Liver anionic metabolites in Nnmt-knockout BALB/c mice bearing 4T1 breast tumours versus sham

Female BALB/c mice lacking nicotinamide N-methyltransferase (NNMT), made by CRISPR-Cas9 editing, were implanted with 4T1 mammary carcinoma cells or sham-operated, and livers were collected after 14 days. NNMT methylates nicotinamide using S-adenosylmethionine and is induced in the liver by distant tumours. Anionic polar metabolites were measured by ion chromatography with high-resolution mass spectrometry.

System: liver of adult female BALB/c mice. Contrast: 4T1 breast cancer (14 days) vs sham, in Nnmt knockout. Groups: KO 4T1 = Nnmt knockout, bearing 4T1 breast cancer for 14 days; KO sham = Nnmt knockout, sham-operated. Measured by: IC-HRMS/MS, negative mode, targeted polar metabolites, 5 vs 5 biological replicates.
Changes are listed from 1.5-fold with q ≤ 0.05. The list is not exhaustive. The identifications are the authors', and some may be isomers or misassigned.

Of 99 compounds compared, 5 were higher and 1 lower in “KO 4T1” than in “KO sham”.

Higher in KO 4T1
N-Acetylalanine | 5.9×
N-Acetylaspartic acid | 5.6×
CTP | 3.1×
2-Hydroxyglutaric acid | 2.6×
6-Phosphogluconic acid | 2.2×

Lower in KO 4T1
2-Dehydrogluconic acid | 2.4×

Even without NNMT, tumour-bearing livers show higher N-acetylalanine, N-acetylaspartate, CTP and 2-hydroxyglutarate. 2-Dehydrogluconic acid falls.